Title: N-Carbamoylvaline

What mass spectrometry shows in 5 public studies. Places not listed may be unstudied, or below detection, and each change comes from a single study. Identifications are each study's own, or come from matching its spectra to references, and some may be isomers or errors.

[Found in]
blood plasma (Homo sapiens) — 3 studies
urine (Homo sapiens) — 1 study
distal small intestine contents (Mus musculus) — 1 study

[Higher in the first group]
amoxicillin vs vehicle — luminal contents of the cecum of C57BL/6 mice — 18× (n=6)
amoxicillin vs vehicle — luminal contents of the colon of C57BL/6 mice — 8× (n=5)
amoxicillin vs vehicle — luminal contents of the distal small intestine of C57BL/6 mice — 7.4× (n=6)
amoxicillin vs vehicle — luminal contents of the stomach of C57BL/6 mice — 2.8× (n=6)